kgtP, Alpha-ketoglutarate permease, Pseudomonas putida

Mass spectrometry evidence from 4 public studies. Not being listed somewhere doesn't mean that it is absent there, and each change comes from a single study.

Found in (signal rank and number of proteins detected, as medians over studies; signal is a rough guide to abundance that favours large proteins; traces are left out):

- cultured cells  no. 1200 of 2300 (4 studies, 410 to 2100)

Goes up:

- CRISPRi PP_0751+PP_4191 vs control strain [Pseudomonas putida KT2440 CRISPRi strains engineered for isoprenol production]: 2.3× (n=3)

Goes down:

- CRISPRi PP_0368+PP_0437 vs control strain [Pseudomonas putida KT2440 CRISPRi strains engineered for isoprenol production]: 2.2× (n=3)
- CRISPRi PP_0368+PP_0751+PP_0812 vs control strain [Pseudomonas putida KT2440 CRISPRi strains engineered for isoprenol production]: 2.7× (n=3)
- CRISPRi PP_0368+PP_0751+PP_0813 vs control strain [Pseudomonas putida KT2440 CRISPRi strains engineered for isoprenol production]: 2.3× (n=3)
- CRISPRi PP_0751+PP_2136 vs control strain [Pseudomonas putida KT2440 CRISPRi strains engineered for isoprenol production]: 2.5× (n=3)
- CRISPRi array targeting PP_0368, PP_0528, PP_0751, PP_0815 vs control strain [Pseudomonas putida KT2440 engineered strains for isoprenol production]: 2.5× (n=3)
- acetate vs glucose as sole carbon source [rhamnolipid-producing Pseudomonas putida JAG1 (KT2440 derivative) cells grown in M9 mineral medium]: 1.8× (n=5)